## Lipids detected in negative-mode LC-MS of liver from tamoxifen-treated floxed Gclc control mice

These are liver samples from control mice carrying floxed Gclc without Cre, given the same five-day tamoxifen course as the knockout mice and collected about two weeks later. Gclc encodes the catalytic subunit of glutamate-cysteine ligase, which limits the rate of glutathione synthesis. Lipids were extracted with chloroform:methanol and analysed by reversed-phase LC-MS in negative ion mode, which favours acidic and anionic lipids.

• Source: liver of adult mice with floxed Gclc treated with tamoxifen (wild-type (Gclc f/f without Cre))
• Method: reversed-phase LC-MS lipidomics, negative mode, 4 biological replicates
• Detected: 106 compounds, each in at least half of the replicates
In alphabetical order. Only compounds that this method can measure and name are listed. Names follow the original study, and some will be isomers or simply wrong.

• Cer 18:1;O2/16:0
• Cer 18:1;O2/22:0
• DMPE 14:1_20:4
• DMPE 16:0_16:0
• DMPE 16:0_18:1
• DMPE 16:0_18:2
• DMPE 18:0_18:2
• FA 16:0
• FA 16:0;2O
• FA 16:1;2O
• FA 16:2;2O
• FA 17:2;O2
• FA 18:0
• FA 18:0;O2
• FA 18:1
• FA 18:1;O2
• FA 18:1;O3
• FA 18:1;O4
• FA 18:2
• FA 18:2;O
• FA 18:2;O2
• FA 18:2;O3
• FA 20:2;O4
• FA 20:3
• FA 20:3;O2
• FA 20:3;O3
• FA 20:3;O4
• FA 20:4
• FA 20:4;3O
• FA 20:4;O2
• FA 20:5
• FA 20:5;2O
• FA 20:5;3O
• FA 20:5;4O
• FA 21:2;2O
• FA 22:5
• FA 22:5;2O
• FA 22:5;O2
• FA 22:6
• LPA 16:0
• LPA 18:0
• LPA 18:1
• LPA 18:2
• LPE 16:0
• LPE 16:1
• LPE 17:0
• LPE 18:0
• LPE 18:1
• LPE 18:2
• LPE 18:3
• LPE 19:0
• LPE 20:1
• LPE 20:2
• LPE 20:3
• LPE 20:4
• LPE 20:5
• LPE 22:4
• LPE 22:5
• LPE 22:6
• LPE O-16:1
• LPG 16:0
• LPG 18:0
• LPG 18:1
• LPG 18:2
• LPI 16:0
• LPI 18:0
• LPI 18:1
• LPI 20:4
• LPS 16:0
• LPS 18:0
• LPS 20:4
• LPS 22:6
• PA 16:0_16:0
• PA 16:0_18:1
• PA 16:0_18:2
• PA 16:0_20:4
• PA 18:0_18:2
• PA 18:2_18:2
• PE 15:0_18:2
• PE 15:0_20:4
• PE 16:0_16:0
• PE 16:0_18:1
• PE 16:0_18:2
• PE 16:0_18:3
• PE 16:0_20:4
• PE 16:0_20:5
• PE 16:1_18:2
• PE 17:0_18:2
• PE 17:0_20:4
• PE 18:0_18:1
• PE 18:0_18:2
• PE 18:0_18:3
• PE 18:1_18:2
• PE 18:2_18:2
• PE-Cer 34:1;O2
• PG 16:0_18:1
• PG 16:0_18:2
• PG 18:1_18:1
• PI O-17:0
• PI O-18:0
• SE 28:1;O;S
• SE 29:2;O;S
• ST 24:1;O3
• ST 24:1;O3;T
• ST 24:1;O4;T
• ST 27:1;O;S

Negative mode captures free fatty acids, many oxidized fatty acids, phosphatidylethanolamines and a broad set of lysophospholipids, along with phosphatidic acids and phosphatidylglycerols. Taurine-conjugated bile acids and sulfated sterols also appear, which is expected for liver. Annotations with several added oxygens are tentative and may include in-source or isomeric assignments.